**Anti-silencing protein 2 (ASF2) in Saccharomyces cerevisiae**

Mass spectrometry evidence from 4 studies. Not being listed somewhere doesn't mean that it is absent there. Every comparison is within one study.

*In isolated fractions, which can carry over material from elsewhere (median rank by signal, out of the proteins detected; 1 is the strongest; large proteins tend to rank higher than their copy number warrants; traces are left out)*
cultured cells, chromatin  #750 of 4300 (2 studies, 420 to 1100)

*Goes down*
Zeocin vs untreated, in wild-type cells, in chromatin fraction of alpha-factor G1-arrested Saccharomyces cerevisiae cells: 2-fold (n=3)
desiccated and rehydrated soluble fraction vs total lysate, in clarified lysate of Saccharomyces cerevisiae BY4742 cells from log-phase culture: quantified only in total lysate (n=3)

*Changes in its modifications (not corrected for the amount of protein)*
S483 phosphorylation (P32448): nitrogen starvation vs exponential growth, wild type, in Saccharomyces cerevisiae wild-type cells grown in synthetic dextrose complete medium: 1.6-fold higher (n=6)